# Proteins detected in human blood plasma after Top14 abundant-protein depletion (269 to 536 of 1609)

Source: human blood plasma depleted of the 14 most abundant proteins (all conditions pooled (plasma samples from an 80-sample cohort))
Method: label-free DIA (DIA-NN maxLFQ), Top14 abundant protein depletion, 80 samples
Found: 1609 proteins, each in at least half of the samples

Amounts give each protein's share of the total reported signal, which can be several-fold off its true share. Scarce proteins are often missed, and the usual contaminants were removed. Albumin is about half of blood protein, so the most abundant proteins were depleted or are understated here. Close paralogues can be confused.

Rank	Gene	Name	Abundance (ppm)	Seen in
269	PEBP4	Phosphatidylethanolamine-binding protein 4	110	80/80
270	FLNA	Filamin-A	110	80/80
271	LAMP1	Lysosome-associated membrane glycoprotein 1	100	80/80
272	DPP4	Dipeptidyl peptidase 4	100	80/80
273	TMSB4X	Thymosin beta-4	100	56/80
274	ALAD	Delta-aminolevulinic acid dehydratase	100	80/80
275	PRDX2	Peroxiredoxin-2	100	80/80
276	COL18A1	Collagen alpha-1(XVIII) chain	100	80/80
277	ANG	Angiogenin	100	80/80
278	PODXL	Podocalyxin	100	80/80
279	RNASE1	Ribonuclease pancreatic	100	80/80
280	HSPG2	Basement membrane-specific heparan sulfate proteoglycan core protein	100	80/80
281	FCGR2A	Low affinity immunoglobulin gamma Fc region receptor II-a	100	80/80
282	CAT	Catalase	99	80/80
283	TPM4	Tropomyosin alpha-4 chain	99	80/80
284	IGFBP7	Insulin-like growth factor-binding protein 7	98	80/80
285	TIMP1	Metalloproteinase inhibitor 1	98	80/80
286	CFHR3	Complement factor H-related protein 3	97	78/80
287	POTEI	POTE ankyrin domain family member I	97	80/80
288	TIMP2	Metalloproteinase inhibitor 2	96	80/80
289	CAND2	Cullin-associated NEDD8-dissociated protein 2	91	65/80
290	GSTO1	Glutathione S-transferase omega-1	90	80/80
291	OAF	Out at first protein homolog	90	80/80
292	MYH7	Myosin-7	90	66/80
293	TAGLN2	Transgelin-2	89	80/80
294	CLSTN1	Calsyntenin-1	89	80/80
295	SHROOM3	Protein Shroom3	85	80/80
296	PLA2G7	Platelet-activating factor acetylhydrolase	85	80/80
297	MINPP1	Multiple inositol polyphosphate phosphatase 1	84	80/80
298	UBB/UBC/RPS27A/…	Polyubiquitin-B	84	80/80
299	ICAM3	Intercellular adhesion molecule 3	83	80/80
300	CTSB	Cathepsin B	82	80/80
301	CD109	CD109 antigen	81	80/80
302	PSMD2	26S proteasome non-ATPase regulatory subunit 2	80	78/80
303	CFL1	Cofilin-1	79	80/80
304	CDKL3	Cyclin-dependent kinase-like 3	77	80/80
305	CTSD	Cathepsin D	77	80/80
306	LPL	Lipoprotein lipase	76	78/80
307	PDE4DIP	Myomegalin	75	80/80
308	ALCAM	CD166 antigen	75	80/80
309	ADAMTSL4	ADAMTS-like protein 4	75	80/80
310	RTKN	Rhotekin	75	80/80
311	NAGLU	Alpha-N-acetylglucosaminidase	74	80/80
312	GSR	Glutathione reductase, mitochondrial	73	80/80
313	ITGB1	Integrin beta-1	72	80/80
314	CAMP	Cathelicidin antimicrobial peptide	71	80/80
315	MMRN1	Multimerin-1	69	80/80
316	COL6A3	Collagen alpha-3(VI) chain	69	80/80
317	CTSZ	Cathepsin Z	68	80/80
318	WDR1	WD repeat-containing protein 1	68	80/80
319	FGL2	Fibroleukin	68	80/80
320	ACAN	Aggrecan core protein	68	80/80
321	FUCA2	Plasma alpha-L-fucosidase	68	80/80
322	IGFBP5	Insulin-like growth factor-binding protein 5	67	80/80
323	ADA2	Adenosine deaminase 2	67	80/80
324	LRP1	Prolow-density lipoprotein receptor-related protein 1	67	80/80
325	SLC3A2	Amino acid transporter heavy chain SLC3A2	67	80/80
326	TNC	Tenascin	67	80/80
327	MB	Myoglobin	67	80/80
328	TNN	Tenascin-N	66	80/80
329	THBS4	Thrombospondin-4	65	80/80
330	B3GNT2	N-acetyllactosaminide beta-1,3-N-acetylglucosaminyltransferase 2	65	80/80
331	PLEK	Pleckstrin	65	80/80
332	IGHG3	Immunoglobulin heavy constant gamma 3	64	80/80
333	TLN1	Talin-1	64	80/80
334	INHBC	Inhibin beta C chain	63	80/80
335	NFATC3	Nuclear factor of activated T-cells, cytoplasmic 3	63	79/80
336	ADAMTS13	A disintegrin and metalloproteinase with thrombospondin motifs 13	63	80/80
337	KIT	Mast/stem cell growth factor receptor Kit	63	80/80
338	HSPA8	Heat shock cognate 71 kDa protein	62	80/80
339	PCSK9	Proprotein convertase subtilisin/kexin type 9	62	80/80
340	CACNA2D1	Voltage-dependent calcium channel subunit alpha-2/delta-1	60	80/80
341	CADM1	Cell adhesion molecule 1	60	80/80
342	ENO1	Alpha-enolase	60	80/80
343	MMP2	72 kDa type IV collagenase	60	80/80
344	ICAM2	Intercellular adhesion molecule 2	60	80/80
345	S100A4	Protein S100-A4	59	80/80
346	ALDOB	Fructose-bisphosphate aldolase B	59	80/80
347	CD59	CD59 glycoprotein	59	80/80
348	ACE	Angiotensin-converting enzyme	59	80/80
349	ITGA7	Integrin alpha-7	59	80/80
350	DSG2	Desmoglein-2	58	80/80
351	VCL	Vinculin	58	80/80
352	CTSS	Cathepsin S	58	80/80
353	MEGF8	Multiple epidermal growth factor-like domains protein 8	58	80/80
354	RARRES2	Retinoic acid receptor responder protein 2	57	80/80
355	RPL11	Large ribosomal subunit protein uL5	56	71/80
356	IL6ST	Interleukin-6 receptor subunit beta	56	80/80
357	FUCA1	Tissue alpha-L-fucosidase	56	80/80
358	ADGRG6	Adhesion G-protein coupled receptor G6	56	80/80
359	ARR3	Arrestin-C	55	53/80
360	TPI1	Triosephosphate isomerase	55	80/80
361	HLA-A	HLA class I histocompatibility antigen, A alpha chain	55	80/80
362	IGKV2D-24/IGKV2-24	Probable non-functional immunoglobulin kappa variable 2D-24	55	80/80
363	CPQ	Carboxypeptidase Q	55	80/80
364	PDLIM1	PDZ and LIM domain protein 1	55	80/80
365	PDIA3	Protein disulfide-isomerase A3	54	80/80
366	FGL1	Fibrinogen-like protein 1	54	80/80
367	BLVRB	Flavin reductase (NADPH)	54	80/80
368	GNPTG	N-acetylglucosamine-1-phosphotransferase subunit gamma	54	80/80
369	CST6	Cystatin-M	53	80/80
370	ADGRD1	Adhesion G-protein coupled receptor D1	53	80/80
371	SFN	14-3-3 protein sigma	53	80/80
372	GLIPR2	Golgi-associated plant pathogenesis-related protein 1	52	80/80
373	GAPDH	Glyceraldehyde-3-phosphate dehydrogenase	52	80/80
374	MSN	Moesin	51	80/80
375	LAMB1	Laminin subunit beta-1	51	80/80
376	EXTL2	Exostosin-like 2	51	80/80
377	OPTN	Optineurin	51	70/80
378	FGFR1	Fibroblast growth factor receptor 1	50	80/80
379	CSTB	Cystatin-B	50	80/80
380	IGF2R	Cation-independent mannose-6-phosphate receptor	50	80/80
381	SIGLEC14	Sialic acid-binding Ig-like lectin 14	50	79/80
382	PARK7	Parkinson disease protein 7	50	80/80
383	LTF	Lactotransferrin	50	80/80
384	PLXND1	Plexin-D1	50	80/80
385	FAH	Fumarylacetoacetase	49	80/80
386	DPEP2	Dipeptidase 2	49	80/80
387	FAP	Prolyl endopeptidase FAP	49	80/80
388	TKT	Transketolase	49	80/80
389	SCGB1A1	Uteroglobin	48	80/80
390	ROBO4	Roundabout homolog 4	48	80/80
391	SOD2	Superoxide dismutase [Mn], mitochondrial	48	80/80
392	NID1	Nidogen-1	48	80/80
393	YWHAE	14-3-3 protein epsilon	48	80/80
394	ENPEP	Glutamyl aminopeptidase	47	80/80
395	HSP90B1	Endoplasmin	47	80/80
396	S100A8	Protein S100-A8	47	80/80
397	AGA	N(4)-(beta-N-acetylglucosaminyl)-L-asparaginase	47	80/80
398	CETP	Cholesteryl ester transfer protein	47	80/80
399	CALR	Calreticulin	46	80/80
400	TXN	Thioredoxin	46	80/80
401	IGLV7-46	Immunoglobulin lambda variable 7-46	46	80/80
402	HLA-B	HLA class I histocompatibility antigen, B alpha chain	45	80/80
403	SPTBN5	Spectrin beta chain, non-erythrocytic 5	45	80/80
404	PRAP1	Proline-rich acidic protein 1	45	80/80
405	FUBP1	Far upstream element-binding protein 1	45	70/80
406	IGKV4-1	Immunoglobulin kappa variable 4-1	45	80/80
407	ITGB3	Integrin beta-3	44	80/80
408	CCL14	C-C motif chemokine 14	43	80/80
409	NEO1	Neogenin	43	80/80
410	LMAN2	Vesicular integral-membrane protein VIP36	42	80/80
411	CGN	Cingulin	42	80/80
412	BLMH	Bleomycin hydrolase	42	80/80
413	IGKV3D-20	Immunoglobulin kappa variable 3D-20	42	80/80
414	CD99	CD99 antigen	41	80/80
415	RAP1B	Ras-related protein Rap-1b	41	80/80
416	ITGA2B	Integrin alpha-IIb	41	80/80
417	PKM	Pyruvate kinase PKM	41	80/80
418	UMOD	Uromodulin	41	80/80
419	ZYX	Zyxin	41	80/80
420	CD248	Endosialin	41	80/80
421	MYL6	Myosin light polypeptide 6	40	80/80
422	IGHV4-4	Immunoglobulin heavy variable 4-4	40	79/80
423	LSAMP	Limbic system-associated membrane protein	40	80/80
424	SFTPB	Pulmonary surfactant-associated protein B	40	80/80
425	FCGR3B	Low affinity immunoglobulin gamma Fc region receptor III-B	40	80/80
426	CD34	Hematopoietic progenitor cell antigen CD34	40	80/80
427	MAN2A1	Alpha-mannosidase 2	40	80/80
428	FSTL1	Follistatin-related protein 1	39	80/80
429	S100A6	Protein S100-A6	39	80/80
430	P4HB	Protein disulfide-isomerase	39	80/80
431	MYH9	Myosin-9	39	80/80
432	LEP	Leptin	39	59/80
433	AMY2A	Pancreatic alpha-amylase	39	80/80
434	GSS	Glutathione synthetase	39	80/80
435	IGLV3-25	Immunoglobulin lambda variable 3-25	39	80/80
436	ART3	Ecto-ADP-ribosyltransferase 3	39	80/80
437	SUSD5	Sushi domain-containing protein 5	39	80/80
438	CD9	CD9 antigen	39	80/80
439	ARRB1	Beta-arrestin-1	39	53/80
440	CNTFR	Ciliary neurotrophic factor receptor subunit alpha	38	80/80
441	B4GAT1	Beta-1,4-glucuronyltransferase 1	38	80/80
442	H2AZ1/H2AZ2	Histone H2A.Z	38	80/80
443	CLN5	Bis(monoacylglycero)phosphate synthase CLN5	37	75/80
444	KMT2D	Histone-lysine N-methyltransferase 2D	37	65/80
445	CLIC1	Chloride intracellular channel protein 1	37	80/80
446	S100A9	Protein S100-A9	37	80/80
447	TBXAS1	Thromboxane-A synthase	37	53/80
448	TPM3	Tropomyosin alpha-3 chain	36	80/80
449	CDC5L	Cell division cycle 5-like protein	36	71/80
450	PRG2	Bone marrow proteoglycan	36	80/80
451	TBC1D30	TBC1 domain family member 30	36	72/80
452	IGLV1-47	Immunoglobulin lambda variable 1-47	35	80/80
453	MPO	Myeloperoxidase	35	80/80
454	MYOC	Myocilin	35	80/80
455	CD93	Complement component C1q receptor	35	80/80
456	PRKCSH	Glucosidase 2 subunit beta	35	80/80
457	CAP1	Adenylyl cyclase-associated protein 1	34	80/80
458	MERTK	Tyrosine-protein kinase Mer	34	80/80
459	ADGRF5	Adhesion G protein-coupled receptor F5	34	80/80
460	PGK1	Phosphoglycerate kinase 1	34	80/80
461	CR2	Complement receptor type 2	34	80/80
462	CDH2	Cadherin-2	34	80/80
463	SSC5D	Soluble scavenger receptor cysteine-rich domain-containing protein SSC5D	34	80/80
464	LTA4H	Leukotriene A-4 hydrolase	33	80/80
465	CAVIN2	Caveolae-associated protein 2	33	80/80
466	GDI2	Rab GDP dissociation inhibitor beta	33	80/80
467	EMILIN1	EMILIN-1	33	71/80
468	MMP9	Matrix metalloproteinase-9	33	80/80
469	LGALS3	Galectin-3	32	80/80
470	NEGR1	Neuronal growth regulator 1	32	80/80
471	SOD1	Superoxide dismutase [Cu-Zn]	32	80/80
472	FBN1	Fibrillin-1	32	80/80
473	ITLN1	Intelectin-1	32	80/80
474	OIT3	Oncoprotein-induced transcript 3 protein	32	80/80
475	DAG1	Dystroglycan 1	32	80/80
476	GOT1	Aspartate aminotransferase, cytoplasmic	32	80/80
477	GOLGA3	Golgin subfamily A member 3	32	56/80
478	MENT	Protein MENT	32	80/80
479	GOLM1	Golgi membrane protein 1	32	80/80
480	COTL1	Coactosin-like protein	31	80/80
481	GP1BB	Platelet glycoprotein Ib beta chain	31	80/80
482	MGP	Matrix Gla protein	31	80/80
483	ITGB2	Integrin beta-2	31	80/80
484	ANGPTL3	Angiopoietin-related protein 3	31	80/80
485	CTSH	Pro-cathepsin H	30	80/80
486	NRCAM	Neuronal cell adhesion molecule	30	80/80
487	FEN1	Flap endonuclease 1	30	80/80
488	MDH1	Malate dehydrogenase, cytoplasmic	30	80/80
489	ISLR	Immunoglobulin superfamily containing leucine-rich repeat protein	30	80/80
490	JUP	Junction plakoglobin	30	80/80
491	CA3	Carbonic anhydrase 3	30	80/80
492	PTPRM	Receptor-type tyrosine-protein phosphatase mu	30	80/80
493	CKM	Creatine kinase M-type	29	80/80
494	ARHGDIB	Rho GDP-dissociation inhibitor 2	29	80/80
495	MRC1	Macrophage mannose receptor 1	29	80/80
496	LAMA2	Laminin subunit alpha-2	29	80/80
497	SELENBP1	Methanethiol oxidase	29	80/80
498	POSTN	Periostin	29	80/80
499	HPD	4-hydroxyphenylpyruvate dioxygenase	29	80/80
500	PSAP	Prosaposin	28	80/80
501	LECT2	Leukocyte cell-derived chemotaxin-2	28	80/80
502	ADGRL4	Adhesion G protein-coupled receptor L4	28	80/80
503	CTSC	Dipeptidyl peptidase 1	28	80/80
504	SEMA4B	Semaphorin-4B	28	80/80
505	IGHV3-15	Immunoglobulin heavy variable 3-15	28	80/80
506	IGLV3-19	Immunoglobulin lambda variable 3-19	28	80/80
507	TALDO1	Transaldolase	27	80/80
508	IGLV3-21	Immunoglobulin lambda variable 3-21	27	80/80
509	FAM3C	Protein FAM3C	27	80/80
510	GP5	Platelet glycoprotein V	27	80/80
511	TK2	Thymidine kinase 2, mitochondrial	27	80/80
512	PTPRZ1	Receptor-type tyrosine-protein phosphatase zeta	27	80/80
513	CALM1/CALM2/CALM3	Calmodulin-1	27	80/80
514	ENG	Endoglin	27	80/80
515	AXL	Tyrosine-protein kinase receptor UFO	27	80/80
516	CD84	SLAM family member 5	27	80/80
517	FLT4	Vascular endothelial growth factor receptor 3	27	80/80
518	FAM20C	Extracellular serine/threonine protein kinase FAM20C	27	80/80
519	NCAM2	Neural cell adhesion molecule 2	27	80/80
520	CBLN4	Cerebellin-4	26	80/80
521	OGN	Mimecan	26	80/80
522	ANTXR1	Anthrax toxin receptor 1	26	80/80
523	NME1	Nucleoside diphosphate kinase A	26	80/80
524	PSMB1	Proteasome subunit beta type-1	26	80/80
525	PPIB	Peptidyl-prolyl cis-trans isomerase B	26	80/80
526	HEXB	Beta-hexosaminidase subunit beta	26	80/80
527	PGD	6-phosphogluconate dehydrogenase, decarboxylating	26	80/80
528	BIN2	Bridging integrator 2	26	80/80
529	MYLK2	Myosin light chain kinase 2, skeletal/cardiac muscle	26	73/80
530	FREM2	FRAS1-related extracellular matrix protein 2	25	70/80
531	OMD	Osteomodulin	25	80/80
532	H6PD	GDH/6PGL endoplasmic bifunctional protein	25	80/80
533	CHIT1	Chitotriosidase-1	25	77/80
534	COL6A6	Collagen alpha-6(VI) chain	25	76/80
535	CNTN3	Contactin-3	25	80/80
536	PAM	Peptidyl-glycine alpha-amidating monooxygenase	25	80/80